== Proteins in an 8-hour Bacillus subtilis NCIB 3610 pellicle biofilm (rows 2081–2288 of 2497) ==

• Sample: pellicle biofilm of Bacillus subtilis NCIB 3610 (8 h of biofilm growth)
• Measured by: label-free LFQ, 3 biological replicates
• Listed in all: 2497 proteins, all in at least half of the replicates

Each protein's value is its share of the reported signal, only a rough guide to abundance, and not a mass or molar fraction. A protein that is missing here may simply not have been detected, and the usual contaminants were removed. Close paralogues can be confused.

• ydfL (Uncharacterized HTH-type transcriptional regulator YdfL) [P96690] | 7.1 ppm
• dacC (D-alanyl-D-alanine carboxypeptidase DacC) [P39844] | 7.1 ppm
• gluP (Rhomboid protease GluP) [P54493] | 7.1 ppm
• yaaI (Uncharacterized isochorismatase family protein YaaI) [P37532] | 7 ppm
• nnrD (ADP-dependent (S)-NAD(P)H-hydrate dehydratase) [P94368] | 7 ppm
• csrA (Translational regulator CsrA) [P33911] | 7 ppm
• panE (2-dehydropantoate 2-reductase) [O34661] | 6.9 ppm
• flgB (Flagellar basal body rod protein FlgB) [P24500] | 6.9 ppm
• ymfI (Uncharacterized oxidoreductase YmfI) [O31767] | 6.9 ppm
• ydjM (Uncharacterized protein YdjM) [P40775] | 6.9 ppm
• yebE (UPF0316 protein YebE) [O34624] | 6.9 ppm
• ybdZ (Uncharacterized protein YbdZ) [C0H3Q6] | 6.9 ppm
• ybfP (Uncharacterized HTH-type transcriptional regulator YbfP) [O31456] | 6.8 ppm
• mta (HTH-type transcriptional activator mta) [P71039] | 6.8 ppm
• acuC (Acetoin utilization protein AcuC) [P39067] | 6.7 ppm
• yerB (Putative lipoprotein YerB) [O34968] | 6.7 ppm
• yitT (UPF0750 membrane protein YitT) [P39803] | 6.7 ppm
• yyaP (Uncharacterized protein YyaP) [P37508] | 6.7 ppm
• melE (Melibiose/raffinose/stachyose-binding protein MelE) [O34335] | 6.6 ppm
• yuxN (Uncharacterized HTH-type transcriptional regulator YuxN) [P40950] | 6.6 ppm
• proA1 (Gamma-glutamyl phosphate reductase 1) [Q65KU7] | 6.5 ppm
• recS (Probable ATP-dependent DNA helicase RecS) [P50729] | 6.5 ppm
• clsA (Major cardiolipin synthase ClsA) [P71040] | 6.5 ppm
• ywoC (Uncharacterized isochorismatase family protein YwoC) [P94573] | 6.5 ppm
• treR (HTH-type transcriptional regulator TreR) [P39796] | 6.4 ppm
• tapA (TasA anchoring/assembly protein) [P40949] | 6.4 ppm
• rapE (Response regulator aspartate phosphatase E) [P45943] | 6.4 ppm
• yqbE (Putative prophage capsid protein YqbE) [P45921] | 6.3 ppm
• yxiB (Protein YxiB) [P42294] | 6.3 ppm
• dctR (Probable C4-dicarboxylate response regulator DctR) [P96602] | 6.3 ppm
• ybgF (Uncharacterized amino acid permease YbgF) [O31462] | 6.2 ppm
• ykuK (Uncharacterized protein YkuK) [O34776] | 6.2 ppm
• rapH (Response regulator aspartate phosphatase H) [Q59HN8] | 6.2 ppm
• iolE (Inosose dehydratase) [P42416] | 6.1 ppm
• yteJ (Uncharacterized membrane protein YteJ) [O34424] | 6.1 ppm
• fosB (Metallothiol transferase FosB) [O31817] | 6.1 ppm
• yhcI (Uncharacterized protein YhcI) [P54593] | 6.1 ppm
• yvbW (Uncharacterized amino acid permease YvbW) [O32257] | 6.1 ppm
• yhjH (Uncharacterized HTH-type transcriptional regulator YhjH) [Q796S4] | 6.1 ppm
• bsdC (Phenolic acid decarboxylase) [P94405] | 6.1 ppm
• yusT (Uncharacterized HTH-type transcriptional regulator YusT) [O32186] | 6.1 ppm
• acoA (Acetoin:2,6-dichlorophenolindophenol oxidoreductase subunit alpha) [O31404] | 6.1 ppm
• cypA (Cytochrome P450) [O08469] | 6.1 ppm
• sspE (Small, acid-soluble spore protein gamma-type) [P07784] | 6 ppm
• plsY (Glycerol-3-phosphate acyltransferase) [Q45064] | 6 ppm
• yueI (Uncharacterized protein YueI) [O32092] | 6 ppm
• degA (HTH-type transcriptional regulator DegA) [P37947] | 6 ppm
• ykkA (Uncharacterized protein YkkA) [P49854] | 6 ppm
• skfH (Thioredoxin-like protein SkfH) [O31430] | 5.9 ppm
• yobO (Putative phage-related protein YobO) [O34433] | 5.9 ppm
• bceS (Sensor protein BceS) [O35044] | 5.9 ppm
• yfmB (Uncharacterized protein YfmB) [O34626] | 5.9 ppm
• cotF (Spore coat protein F) [P23261] | 5.8 ppm
• tyrS2 (Tyrosine--tRNA ligase 2) [P25151] | 5.8 ppm
• yhcG (Uncharacterized ABC transporter ATP-binding protein YhcG) [P54591] | 5.8 ppm
• yvcQ (Sensor histidine kinase YvcQ) [O06979] | 5.8 ppm
• yukD (ESX secretion system protein YukD) [P71071] | 5.7 ppm
• yoyC (Uncharacterized protein YoyC) [O68260] | 5.7 ppm
• citT (Transcriptional regulatory protein CitT) [O34534] | 5.7 ppm
• ywkD (Uncharacterized protein YwkD) [P45871] | 5.7 ppm
• epsO (Putative pyruvyl transferase EpsO) [P71065] | 5.7 ppm
• fliP (Flagellar biosynthetic protein FliP) [P35528] | 5.6 ppm
• maa (Probable maltose O-acetyltransferase) [P37515] | 5.5 ppm
• rbsB (Ribose import binding protein RbsB) [P36949] | 5.5 ppm
• yhgD (Uncharacterized HTH-type transcriptional regulator YhgD) [P32398] | 5.5 ppm
• thiD (Hydroxymethylpyrimidine/phosphomethylpyrimidine kinase) [O31620] | 5.5 ppm
• yrpE (Probable metal-binding protein YrpE) [O05410] | 5.4 ppm
• acyP (Acylphosphatase) [O35031] | 5.4 ppm
• yvfU (Uncharacterized transcriptional regulatory protein YvfU) [O07019] | 5.4 ppm
• yqeF (Uncharacterized lipoprotein YqeF) [P54451] | 5.4 ppm
• ndoAI (Antitoxin EndoAI) [P96621] | 5.4 ppm
• khtT (K(+)/H(+) antiporter subunit KhtT) [O07535] | 5.3 ppm
• azlB (Transcriptional regulator AzlB) [O07920] | 5.3 ppm
• tdh (L-threonine 3-dehydrogenase) [O31776] | 5.3 ppm
• gltR (HTH-type transcriptional regulator GltR) [P94501] | 5.3 ppm
• scpA (Segregation and condensation protein A) [P35154] | 5.2 ppm
• ynaD (Uncharacterized N-acetyltransferase YnaD) [P94482] | 5.2 ppm
• pksH (Bacillaene synthase dehydratase PksH) [P40805] | 5.2 ppm
• yxdJ (Transcriptional regulatory protein YxdJ) [P42421] | 5.2 ppm
• ywrC (Uncharacterized HTH-type transcriptional regulator YwrC) [O05217] | 5.2 ppm
• yusE (Thioredoxin-like protein YusE) [O32171] | 5.2 ppm
• yyzM (Uncharacterized protein YyzM) [C0H3V8] | 5.2 ppm
• rulQ (RNA-binding protein YlxQ) [P32729] | 5.2 ppm
• yjcD (Putative ATP-dependent DNA helicase YjcD) [O31626] | 5.1 ppm
• yxkD (UPF0750 membrane protein YxkD) [P94357] | 5.1 ppm
• yhaO (Uncharacterized metallophosphoesterase YhaO) [O07522] | 5.1 ppm
• ypbE (Uncharacterized protein YpbE) [P50731] | 5 ppm
• ykoF (Putative HMP/thiamine-binding protein YkoF) [O34911] | 5 ppm
• yqkE (Uncharacterized protein YqkE) [P54568] | 5 ppm
• cpaA (Putative Na(+)/H(+) antiporter YjbQ) [O31615] | 5 ppm
• yvkB (Uncharacterized HTH-type transcriptional regulator YvkB) [O34643] | 5 ppm
• yopI (SPbeta prophage-derived uncharacterized protein YopI) [O31929] | 5 ppm
• ccpB (Catabolite control protein B) [P37517] | 4.9 ppm
• aimR (AimR transcriptional regulator) [O64094] | 4.9 ppm
• yxnB (Uncharacterized protein YxnB) [O34704] | 4.9 ppm
• yugT (Probable oligo-1,6-glucosidase 3) [O05242] | 4.9 ppm
• yulB (Uncharacterized HTH-type transcriptional regulator YulB) [O05261] | 4.9 ppm
• yhaR (Putative enoyl-CoA hydratase/isomerase YhaR) [O07533] | 4.9 ppm
• yczG (Uncharacterized HTH-type transcriptional regulator YczG) [O31480] | 4.9 ppm
• yfhL (Uncharacterized protein YfhL) [O31580] | 4.9 ppm
• qoxC (Quinol oxidase subunit 3) [P34958] | 4.9 ppm
• pgsA (CDP-diacylglycerol--glycerol-3-phosphate 3-phosphatidyltransferase) [P46322] | 4.9 ppm
• lctP (L-lactate permease) [P55910] | 4.8 ppm
• yvkC (Uncharacterized phosphotransferase YvkC) [O34796] | 4.8 ppm
• yvaF (Uncharacterized HTH-type transcriptional regulator YvaF) [O32228] | 4.8 ppm
• nasB (Assimilatory nitrate reductase electron transfer subunit) [P42433] | 4.8 ppm
• sipW (Signal peptidase I W) [P54506] | 4.8 ppm
• glgD (Glycogen biosynthesis protein GlgD) [P39124] | 4.8 ppm
• yjzH (Uncharacterized protein YjzH) [C0H3Z2] | 4.7 ppm
• glnH (ABC transporter glutamine-binding protein GlnH) [O34563] | 4.7 ppm
• sipU (Signal peptidase I U) [P42959] | 4.7 ppm
• acdA (Acyl-CoA dehydrogenase) [P45867] | 4.7 ppm
• yfhP (Uncharacterized protein YfhP) [O31583] | 4.7 ppm
• folE2 (GTP cyclohydrolase FolE2) [P94398] | 4.7 ppm
• hutH (Histidine ammonia-lyase) [P10944] | 4.7 ppm
• abf2 (Intracellular exo-alpha-L-arabinofuranosidase 2) [P94552] | 4.6 ppm
• yhaN (Uncharacterized protein YhaN) [O08455] | 4.6 ppm
• xerC (Tyrosine recombinase XerC) [Q65JN5] | 4.6 ppm
• yyaB (Uncharacterized protein YyaB) [P37523] | 4.5 ppm
• rapI (Response regulator aspartate phosphatase I) [P96649] | 4.5 ppm
• comQ (Tryptophan prenyltransferase ComQ) [P33690] | 4.4 ppm
• pbuX (Xanthine permease) [P42086] | 4.4 ppm
• fdhD (Sulfur carrier protein FdhD) [P39756] | 4.4 ppm
• yxeG (Uncharacterized protein YxeG) [P54946] | 4.3 ppm
• ysnE (Uncharacterized N-acetyltransferase YsnE) [P94562] | 4.3 ppm
• alr2 (Alanine racemase 2) [P94494] | 4.3 ppm
• xpaC (Protein XpaC) [P37467] | 4.3 ppm
• yngB (UTP--glucose-1-phosphate uridylyltransferase YngB) [O31822] | 4.3 ppm
• yjbO (Uncharacterized RNA pseudouridine synthase YjbO) [O31613] | 4.3 ppm
• ypjB (Uncharacterized protein YpjB) [P54393] | 4.3 ppm
• rocE (Amino-acid permease RocE) [P39137] | 4.2 ppm
• sigI (RNA polymerase sigma factor SigI) [O31654] | 4.2 ppm
• yqhB (UPF0053 protein YqhB) [P54505] | 4.2 ppm
• mobA (Probable molybdenum cofactor guanylyltransferase) [O31701] | 4.2 ppm
• yunG (Uncharacterized protein YunG) [O32136] | 4.2 ppm
• epsF (Putative glycosyltransferase EpsF) [P71055] | 4.1 ppm
• tuaF (Teichuronic acid biosynthesis protein TuaF) [O32269] | 4.1 ppm
• 1 (DNA replication protein 1) [P03679] | 4 ppm
• rbsD (D-ribose pyranase) [P36946] | 4 ppm
• tuaH (Putative teichuronic acid biosynthesis glycosyltransferase TuaH) [O32267] | 4 ppm
• ytxD (Uncharacterized protein YtxD) [P39063] | 4 ppm
• alkA (DNA-3-methyladenine glycosylase) [P37878] | 4 ppm
• ykyA (Uncharacterized lipoprotein YkyA) [P21884] | 3.9 ppm
• ytaP (Putative hydrolase YtaP) [O34973] | 3.9 ppm
• yhdT (UPF0053 protein YhdT) [O07589] | 3.9 ppm
• yqxD (UPF0178 protein YqxD) [P17868] | 3.9 ppm
• yosT (SPbeta prophage-derived putative transcriptional regulator YosT) [O34775] | 3.9 ppm
• yqkD (Uncharacterized protein YqkD) [P54567] | 3.9 ppm
• oxdC (Oxalate decarboxylase OxdC) [O34714] | 3.8 ppm
• yocB (Uncharacterized protein YocB) [O34516] | 3.8 ppm
• yutK (Uncharacterized transporter YutK) [O32115] | 3.8 ppm
• czcO (Uncharacterized oxidoreductase CzcO) [O07085] | 3.8 ppm
• cotH (Inner spore coat protein H) [Q45535] | 3.7 ppm
• ycbR (Uncharacterized protein YcbR) [P42250] | 3.7 ppm
• fliZ (Flagellar biosynthetic protein FliZ) [P35536] | 3.7 ppm
• yqhP (Uncharacterized protein YqhP) [P54514] | 3.7 ppm
• yugE (Uncharacterized protein YugE) [O05234] | 3.6 ppm
• nhaK (Sodium, potassium, lithium and rubidium/H(+) antiporter) [O32212] | 3.6 ppm
• yncE (Uncharacterized protein YncE) [P94495] | 3.6 ppm
• rhaA (L-rhamnose isomerase) [O05264] | 3.6 ppm
• yraH (Uncharacterized protein YraH) [O07918] | 3.6 ppm
• yvzJ (Uncharacterized lipoprotein YvzJ) [C0H3R7] | 3.6 ppm
• yfjQ (Putative metal ion transporter YfjQ) [O31543] | 3.6 ppm
• lcfB (Long-chain-fatty-acid--CoA ligase) [O07610] | 3.6 ppm
• glgB (1,4-alpha-glucan branching enzyme GlgB) [P39118] | 3.6 ppm
• kdgA (2-dehydro-3-deoxy-phosphogluconate aldolase) [P50846] | 3.6 ppm
• ctaE (Cytochrome c oxidase subunit 3) [P24012] | 3.6 ppm
• yuiF (Putative amino acid transporter YuiF) [O32105] | 3.5 ppm
• nupG (Purine nucleoside transport protein NupG) [P42312] | 3.5 ppm
• ybcH (Uncharacterized protein YbcH) [O34795] | 3.5 ppm
• yqgB (Uncharacterized protein YqgB) [P54485] | 3.5 ppm
• ydcH (Uncharacterized HTH-type transcriptional regulator YdcH) [P96625] | 3.5 ppm
• yqgU (Uncharacterized lipoprotein YqgU) [P54498] | 3.5 ppm
• yvzB (Putative flagellin YvzB) [O34366] | 3.4 ppm
• mdxE (Maltodextrin-binding protein MdxE) [O06989] | 3.4 ppm
• ecsC (Protein EcsC) [P55341] | 3.4 ppm
• ycbN (Uncharacterized ABC transporter ATP-binding protein YcbN) [P42246] | 3.4 ppm
• sspB (Small, acid-soluble spore protein B) [P04832] | 3.4 ppm
• ydaB (Putative acyl--CoA ligase YdaB) [P96575] | 3.4 ppm
• cse15 (Sporulation protein cse15) [O31700] | 3.4 ppm
• ybfO (Putative hydrolase YbfO) [O31455] | 3.4 ppm
• yxiS (Uncharacterized protein YxiS) [P42310] | 3.4 ppm
• ybbF (Putative PTS system EIIBC component YbbF) [Q797S1] | 3.4 ppm
• degR (Regulatory protein DegR) [P68731] | 3.3 ppm
• yhcA (Uncharacterized MFS-type transporter YhcA) [P54585] | 3.3 ppm
• sdhC (Succinate dehydrogenase cytochrome b558 subunit) [P08064] | 3.3 ppm
• ytrA (HTH-type transcriptional repressor YtrA) [O34712] | 3.3 ppm
• prkA (ATP-dependent protease PrkA) [P39134] | 3.3 ppm
• ykzF (Uncharacterized protein YkzF) [O31697] | 3.3 ppm
• albD (Antilisterial bacteriocin subtilosin biosynthesis protein AlbD) [P71008] | 3.3 ppm
• yhdJ (Uncharacterized N-acetyltransferase YhdJ) [O07579] | 3.2 ppm
• yhaI (Uncharacterized protein YhaI) [O07517] | 3.2 ppm
• spxH (ClpXP adapter protein SpxH) [O31606] | 3.2 ppm
• ytlC (Uncharacterized ABC transporter ATP-binding protein YtlC) [O34314] | 3.2 ppm
• yycN (Uncharacterized N-acetyltransferase YycN) [O32293] | 3.2 ppm
• ykoD (Putative HMP/thiamine import ATP-binding protein YkoD) [O34362] | 3.1 ppm
• yrpD (Uncharacterized protein YrpD) [O05411] | 3.1 ppm
• yheI (Probable multidrug resistance ABC transporter ATP-binding/permease protein YheI) [O07550] | 3.1 ppm
• ybxI (Probable beta-lactamase YbxI) [P54427] | 3.1 ppm
• yciB (Putative L,D-transpeptidase YciB) [C0SP99] | 3.1 ppm
• yitQ (Uncharacterized protein YitQ) [O06752] | 3 ppm
• mobB (Probable molybdopterin-guanine dinucleotide biosynthesis adapter protein) [O31704] | 3 ppm
• yydC (Uncharacterized protein YydC) [Q45599] | 3 ppm
• ypiP (Uncharacterized protein YpiP) [P54171] | 3 ppm
• yybH (Uncharacterized protein YybH) [P37496] | 3 ppm
• yheH (Probable multidrug resistance ABC transporter ATP-binding/permease protein YheH) [O07549] | 3 ppm
• yjpA (Uncharacterized protein YjpA) [O34446] | 3 ppm
• liaS (Sensor histidine kinase LiaS) [O32198] | 3 ppm